## Upf2 UPF2, regulator of nonsense mediated mRNA decay, Rattus norvegicus

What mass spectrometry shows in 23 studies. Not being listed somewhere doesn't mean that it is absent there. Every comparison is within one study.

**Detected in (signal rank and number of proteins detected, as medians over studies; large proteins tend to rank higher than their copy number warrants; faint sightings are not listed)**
- NR8383 cells; rank 1400 of 6000 (1 study)
- neurointermediate lobe of pituitary; rank 2200 of 7400 (2 studies, 1700 to 2600)
- prostate; rank 1700 of 3900 (1 study)
- frontal cortex; rank 2200 of 5800 (2 studies, 2000 to 2300)
- heart primordium; rank 2700 of 7200 (1 study)
- primitive heart tube; rank 2800 of 7100 (1 study)
- INS-1E cells; rank 3400 of 10000 (1 study)
- spermatids; rank 2400 of 4200 (1 study)
- nucleus accumbens; rank 2500 of 4600 (1 study)
- R28 cells; rank 2400 of 4200 (1 study)
- spermatocytes; rank 2600 of 4300 (1 study)
- Sertoli cells; rank 2600 of 4400 (1 study)
- bone marrow mesenchymal stromal cells; rank 3500 of 7300 (1 study)
- heart; rank 3400 of 6400 (3 studies, 2100 to 3500)
- INS-1 cells; rank 3100 of 5000 (1 study)
- submandibular gland; rank 3200 of 4700 (1 study)
- cerebellum molecular layer; rank 3400 of 5100 (1 study)
- hippocampus; rank 4200 of 8000 (3 studies, 3100 to 4400)
- spinal cord; rank 4100 of 7100 (1 study)
- kidney; rank 4300 of 7600 (2 studies, 3900 to 4800)

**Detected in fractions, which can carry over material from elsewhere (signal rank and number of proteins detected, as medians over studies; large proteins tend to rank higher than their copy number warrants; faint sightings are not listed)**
- INS-1E cells, membranes; rank 2100 of 9300 (1 study)

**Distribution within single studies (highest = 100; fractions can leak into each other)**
- fractions of INS-1E cells: membranes 100, cytoplasm 56, whole 51, nucleus 21

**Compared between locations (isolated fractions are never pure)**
- Rattus norvegicus INS-1E cells; membrane fraction vs total lysate: 1.5× higher (n=3)
- Rattus norvegicus INS-1E cells; nucleus vs total lysate: 2.5× lower (n=3)